**P4HA2 Prolyl 4-hydroxylase subunit alpha 2, Bos taurus**

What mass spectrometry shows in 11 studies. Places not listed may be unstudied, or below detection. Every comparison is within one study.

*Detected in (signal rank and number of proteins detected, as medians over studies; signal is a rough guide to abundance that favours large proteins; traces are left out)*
myoblasts | rank 160 of 4800 (1 study)
cumulus cells | rank 180 of 2100 (1 study)
granulosa cells | rank 260 of 4100 (1 study)
endometrial epithelial cells | rank 450 of 1700 (1 study)
milk (Bos mutus with Bos taurus) | rank 230 of 410 (1 study)
kefir (microbial community with Bos taurus) | rank 250 of 390 (1 study)
milk | rank 280 of 410 (2 studies)
MDBK cells | rank 840 of 3100 (1 study)
testis | rank 1000 of 4400 (1 study)
MDBK cells (Bos taurus with Caprine alphaherpesvirus 1) | rank 890 of 3100 (1 study)
cottage cheese (microbial community with Bos taurus) | rank 450 of 700 (1 study)
corpus luteum | rank 1000 of 1700 (1 study)

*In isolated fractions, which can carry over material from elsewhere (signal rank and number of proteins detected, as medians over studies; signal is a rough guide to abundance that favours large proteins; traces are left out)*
lens cortex, insoluble fraction | rank 220 of 1200 (1 study)

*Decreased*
TNFα/IL-6/sIL-6R cytokines vs untreated — culture medium of knee articular cartilage explants from 1-2-week-old calves — 2.5-fold (n=3)
injury plus cytokines vs untreated — culture medium of knee articular cartilage explants from 1-2-week-old calves — 2.9-fold (n=3)